## Mars2 – Methionine--tRNA ligase, mitochondrial in Mus musculus

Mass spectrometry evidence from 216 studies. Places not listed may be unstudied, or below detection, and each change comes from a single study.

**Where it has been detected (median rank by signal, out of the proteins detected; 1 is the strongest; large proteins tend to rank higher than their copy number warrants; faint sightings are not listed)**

primary myoblasts — #810 of 4100 (1 study)
immortalized macrophages — #1400 of 4900 (1 study)
cardiomyocytes — #1100 of 1800 (3 studies, 910 to 1400)
right ventricle — #1800 of 4900 (3 studies, 1400 to 1900)
hippocampal neurons — #2300 of 8000 (1 study)
right atrium — #2000 of 5500 (2 studies, 1500 to 2400)
left atrium — #1900 of 5300 (2 studies, 1600 to 2300)
heart — #1800 of 4500 (21 studies, middle half 1600 to 2100)
left ventricle — #1900 of 4900 (4 studies, 1300 to 2100)
heart left ventricle — #1900 of 4600 (4 studies, 1000 to 2100)
soleus muscle — #2000 of 5000 (3 studies, 1400 to 2600)
intestinal organoids — #2200 of 5300 (2 studies, 1900 to 2500)
diaphragm — #2500 of 6100 (1 study)
cortex — #2600 of 6700 (1 study)
small intestine epithelium — #2300 of 4900 (1 study)
spinal cord neural stem cells — #2600 of 5400 (1 study)
thalamus — #3400 of 8800 (1 study)
heart infarct border zone — #2000 of 2900 (1 study)
KP-1 cells — #2200 of 3600 (1 study)
kidney tubules — #3000 of 6100 (2 studies, 2900 to 3000)
proximal colon — #3000 of 5900 (1 study)
MH22a cells — #3100 of 6300 (1 study)
colon epithelial cells — #3200 of 6800 (3 studies, 2600 to 4000)
corpus callosum — #2800 of 5100 (2 studies, 2700 to 2900)
LM3 cells — #3000 of 5800 (1 study)
astrocytes — #3300 of 6800 (2 studies, 2600 to 3900)
iKras PDAC cells — #2800 of 5100 (1 study)
jejunum — #3500 of 7600 (2 studies, 3200 to 3700)
mIMCD3 cells — #2900 of 5400 (1 study)
midbrain — #2900 of 5100 (1 study)
spinal cord stem cell cultures — #3600 of 7700 (1 study)
NIH-3T3 cells — #3400 of 6800 (2 studies, 3100 to 3700)
distal colon — #3200 of 6000 (1 study)
cerebral cortex — #3400 of 6900 (6 studies, 2900 to 4100)
KPK cells — #2500 of 3700 (1 study)
dentate gyrus — #2900 of 4700 (1 study)
quadriceps muscle — #2900 of 4700 (2 studies, 2400 to 3300)
pancreatic cancer organoids — #3000 of 5100 (1 study)
colon epithelium (Mus musculus with Citrobacter rodentium) — #3400 of 6300 (1 study)
T cells — #3700 of 7400 (1 study)
cortical neurons — #3800 of 7700 (2 studies, 3400 to 4100)
hippocampus — #3500 of 6600 (13 studies, middle half 3000 to 4100)
nucleus accumbens — #3200 of 5400 (1 study)
ML-1 cells — #3600 of 7000 (1 study)
kidney — #3500 of 6300 (8 studies, middle half 3200 to 4000)
BV-2 cells — #3400 of 6200 (3 studies, 2300 to 3600)
cultured hippocampal neurons — #2900 of 4400 (1 study)
brown adipose tissue — #3300 of 5600 (6 studies, 2200 to 3600)
E0771 cells — #3500 of 6000 (1 study)
N9 microglia — #3600 of 6300 (1 study)
embryonic stem cells — #3700 of 6800 (9 studies, middle half 2900 to 3900)
adipose tissue — #3700 of 6500 (1 study)
colon — #4300 of 8800 (3 studies, 3100 to 5600)
CD8+ T cells — #3800 of 6800 (8 studies, middle half 3300 to 4200)
blood progenitor cells — #4200 of 8300 (1 study)
intestinal epithelial cells — #4000 of 7300 (1 study)
hepatocytes — #4000 of 7100 (2 studies, 3800 to 4200)
striatum — #4000 of 7000 (2 studies, 3000 to 4900)
ileum — #3700 of 6100 (1 study)
skeletal muscle — #3200 of 4600 (3 studies, 2400 to 3600)
brain — #3700 of 6100 (19 studies, middle half 3400 to 4100)
cerebellum — #4000 of 7000 (2 studies, 3600 to 4400)
NSC-34 cells — #3800 of 6300 (1 study)
liver — #4300 of 7800 (7 studies, 3500 to 5200)
prefrontal cortex — #3900 of 6400 (1 study)
pancreas — #4200 of 7400 (2 studies, 4100 to 4200)
immortalized bone marrow-derived macrophages — #3900 of 6300 (1 study)
LLC cells — #3600 of 5500 (1 study)
cardiac outflow tract — #3900 of 6200 (1 study)
BMA3.1A7 cells — #3600 of 5500 (1 study)
activated B cells — #4400 of 7800 (2 studies, 4000 to 4800)
Th2 cells — #4200 of 7200 (2 studies, 3700 to 4700)
IMG microglial cells — #4400 of 7700 (2 studies, 3900 to 4900)
Neuro-2a cells — #4200 of 7200 (2 studies, 4100 to 4400)
testis — #4600 of 8400 (1 study)
hepatoma cells — #4600 of 8600 (1 study)
cytotoxic T cells — #4100 of 6600 (1 study)
mini-oocytes — #3900 of 6000 (1 study)
bEnd.3 cells — #3700 of 5600 (1 study)
round spermatids — #4200 of 7000 (1 study)
Ba/F3 cells — #3800 of 5700 (1 study)
hypothalamus — #4000 of 6200 (4 studies, 2100 to 4100)
stomach — #4600 of 7700 (1 study)
cortical astrocytes — #4200 of 6500 (1 study)
RAW264.7 cells — #4100 of 6200 (1 study)
subcutaneous adipose tissue — #4900 of 8700 (1 study)
Hepa 1-6 cells — #4700 of 7800 (1 study)
small intestine — #4400 of 6900 (1 study)
lymph node T cells — #4500 of 7000 (1 study)
hematopoietic progenitor cells — #4400 of 6600 (1 study)
visceral adipose tissue — #5000 of 8700 (1 study)
embryonic fibroblasts — #4700 of 7700 (6 studies, 2700 to 5900)
lung — #4800 of 8000 (2 studies, 3900 to 5800)
retina — #4700 of 7300 (1 study)
spermatogonia — #4900 of 7300 (1 study)
large intestine — #4900 of 7300 (1 study)
primary neurons — #5500 of 9200 (1 study)
brain endothelial cells — #4900 of 7200 (1 study)
B16-F10 cells — #4900 of 7400 (1 study)
CD4+ T cells — #5100 of 7400 (3 studies, 4400 to 5200)
glomeruli — #6300 of 9700 (1 study)

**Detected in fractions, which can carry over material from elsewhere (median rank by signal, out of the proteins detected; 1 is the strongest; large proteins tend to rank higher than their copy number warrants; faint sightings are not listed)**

heart, mitochondria — #370 of 3000 (1 study)
mesothelial cells, membranes — #1200 of 6000 (1 study)
heart left ventricle, soluble fraction — #1100 of 3800 (1 study)
brown adipose tissue, mitochondria — #1200 of 4300 (1 study)

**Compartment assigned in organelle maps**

mitochondrion — cortical neurons, liver, E14TG2a cells

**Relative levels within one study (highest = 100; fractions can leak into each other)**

liver mitochondria 100, kidney mitochondria 82, heart mitochondria 4, brown adipose tissue mitochondria 2
BV-2 cells 100, cultured microglia 4, microglia 2
fractions of 4T1 cells: blebbisomes 100, motile vesicles 69, 2800 g pellet 23, large extracellular vesicles 8, down to small extracellular vesicles 4

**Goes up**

B cells purified from lymph nodes of adult C57BL/6 mice | anti-IgM + anti-CD40 (40 h) vs naive | 2.1× (n=3)
B cells purified from lymph nodes of adult C57BL/6 mice | anti-IgM + anti-CD40 + IL-4 (40 h) vs naive | 2.1× (n=3)
B cells purified from lymph nodes of adult C57BL/6 mice | anti-IgM + IL-4 (40 h) vs naive | 1.9× (n=3)
primary CD4+ T cells from mice transduced with an empty vector | CD3/CD28 activation for 24 h vs non-stimulated, empty vector | 1.6× (n=4)
primary CD4+ T cells from mice transduced with an empty vector | CD3/CD28 activation for 48 h vs non-stimulated, empty vector | 2.5× (n=4)
CD8+ T cells from wild-type mice | CD3/CD28 stimulation for 48 h vs not stimulated, Foxk1 knockout | 2.6× (n=4)
Percoll-purified mitochondria from hearts of mice | Polrmt knockout vs control | 1.8× (n=9)
Percoll-purified mitochondria from hearts of mice | Lrpprc knockout vs control | 1.6× (n=3)
kidney of C57BL/6J mice | 4 weeks vs 1 week of age | 2.5× (n=10)
mouse oocytes and preimplantation embryos | late 1-cell embryo vs MII oocyte | 2.2× (n=3)
liver tissue of adult male C57BL/6N mice on a chow diet | IMT vs vehicle, both on a chow diet | 1.8× (n=3)
liver tissue of adult male C57BL/6N mice on a high-fat diet | IMT vs vehicle, both on a high-fat diet | 2.1× (n=3)
ultrapure mitochondria isolated from liver of adult male C57BL/6N mice on a chow diet | IMT vs vehicle, both on a chow diet | 1.6× (n=3)
liver of mice | liver-specific Lonp1 knockout vs wild type | 2.8× (n=3)
allograft tumors of mouse melanoma cells grown in C57BL/6 mice | Ndufs4 knockout vs non-targeting control | 1.5× (n=4)
sorted male germ cells from mouse testis | zygotene vs leptotene spermatocytes | 5.2× (n=3)
sorted male germ cells from mouse testis | early pachytene vs zygotene spermatocytes | 1.5× (n=3)
subcutaneous white adipose tissue of male C57BL/6J mice | cold (5 °C) vs thermoneutral (30 °C), 3 weeks | 2.8× (n=5)
testes of adult mice | Mov10l1 conditional knockout vs littermate control | 6.3× (n=5)

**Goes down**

splenic follicular B cells from mice, sorted and activated in culture with anti-IgM and IL-4 for 24 h | Myc knockout vs control | 1.5× (n=3)
primary B cells from mouse lymph nodes, activated in culture | rapamycin vs no rapamycin, both with anti-IgM + anti-CD40 + IL-4 | 3.1× (n=3)
sorted CD45-intermediate B220-intermediate IgM-negative pro- and pre-B cell precursors from bone marrow of mice | leukemia with heterozygous mutant IL7R vs control pro/pre-B cells | 1.9× (n=3)
CD8 T cells sorted from lymph nodes of P14 TCR-transgenic mice after in vitro peptide stimulation | PD184352 (2 uM) vs no inhibitor, both GP33-stimulated for 24 h | 1.7× (n=3)
in vitro activated cytotoxic T lymphocytes from mouse, maintained in IL-2 | Usp30 knockout vs wild type, IL-2 maintained | 1.9× (n=4)
in vitro activated cytotoxic T lymphocytes from mouse, maintained in IL-2 | Usp30 knockout vs wild type, both restimulated with anti-CD3 for 4.5 h | 2× (n=4)
in vitro activated cytotoxic T lymphocytes from mouse, maintained in IL-2 | Usp30 knockout vs wild type, both restimulated with anti-CD3 for 4.5 h plus cycloheximide | 2.4× (n=4)
mouse embryonic stem cells (E14TG2a) differentiated towards epiblast-like cells | 72 h of epiblast-like cell induction vs untreated | 1.6× (n=4)
mouse embryonic stem cell-derived gastruloids | 48 h vs 0 h | 1.6× (n=3)
mouse embryonic stem cell-derived gastruloids | 120 h vs 0 h | 1.5× (n=3)
mouse embryonic stem cell-derived gastruloids | 72 h vs 0 h | 1.8× (n=3)
mouse embryonic stem cell-derived gastruloids | 96 h vs 0 h | 1.8× (n=3)
heart tissue of mice | heterozygous Chchd10 mutant knock-in vs wild type | 1.3× (n=4)
hearts of mice | Rbm20-R636Q homozygous (DCM) vs wild type, both given PBS | 1.5× (n=4)
NP-40 soluble fraction of left ventricles of 14-17 week old mice | Rbm20 P635L knock-in vs wild type | 1.4× (n=6)
NP-40 soluble fraction of left ventricles of 14-17 week old mice | Rbm20 R636Q knock-in vs wild type | 1.4× (n=6)
kidney of adult male C57BL/6 mice | sepsis-associated acute kidney injury vs sepsis without kidney injury, both 24 h after LPS | 1.9× (n=6)
sorted male germ cells from mouse testis | round spermatids vs late diplotene spermatocytes | 1.8× (n=3)

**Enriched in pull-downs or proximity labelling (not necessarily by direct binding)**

acyl-biotin exchange pull-downs from immortalized mouse bone marrow-derived macrophages | hydroxylamine-treated vs no-hydroxylamine control, LPS-stimulated cells | 2.7× (n=3)
antibody-guided proximity-labeling pull-downs from mouse RAW264.7 macrophage cells | SSBP1 antibody vs PABPC1 antibody | 3.3× (n=3)

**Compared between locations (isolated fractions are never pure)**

extracellular vesicles from mouse 4T1 breast cancer cells | MoVes vs small EVs | 21× higher (n=3)
extracellular vesicles from mouse 4T1 breast cancer cells | MoVes vs large EVs | 7× higher (n=3)
Mus musculus | kidney vs brain | 1.3× higher (n=2)
Mus musculus nuclear extract | kidney vs liver, ZT7 | 2.3× higher (n=3)
Mus musculus nuclear extract | kidney vs liver, ZT10 | 4.5× higher (n=3)
Mus musculus mitochondria | liver vs heart | 16× higher (n=5)
heart tissue of mice | right atrium vs right ventricle | 1.6× lower (n=3)